Positive-mode metabolites of a multidrug-resistant Mycobacterium tuberculosis strain grown on filters

A multidrug-resistant Mycobacterium tuberculosis strain, resistant to at least isoniazid and rifampicin, was grown on agar-supported filters to mid-log phase. The bacilli were quenched in cold acetonitrile, methanol and water, lysed mechanically and analysed by reversed-phase LC-MS in positive mode. These untreated bacilli were the controls in a study of trehalose metabolism and drug resistance.

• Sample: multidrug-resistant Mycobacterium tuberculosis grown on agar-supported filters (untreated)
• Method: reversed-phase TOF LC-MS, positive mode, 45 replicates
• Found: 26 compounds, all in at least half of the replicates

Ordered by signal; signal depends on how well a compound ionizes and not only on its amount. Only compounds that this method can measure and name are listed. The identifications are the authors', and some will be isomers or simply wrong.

• Pyroglutamic acid
• Leucine
• Alanine
• beta-Alanine
• GABA
• 3-Aminoisobutyric acid
• Threonine
• Homoserine
• Aspartic acid
• 2-Acetylaminoadipic acid
• Histidine
• 2-Aminoadipate 6-semialdehyde
• O-Acetylhomoserine
• 2-Aminoadipic acid
• 4-Aminobutyraldehyde
• Ornithine
• D-Alanyl-D-alanine
• Arginine
• Guanine
• Lysine
• 4-Acetamidobutanal
• 4-Guanidinobutanal
• Tryptophan
• 5'-Methylthioadenosine
• Guanosine
• Citrulline

Pyroglutamic acid and leucine are the strongest signals, followed by alanine and other small amino acids. Compounds ionize with different efficiency, so ranks between different metabolites are only a rough guide to amount.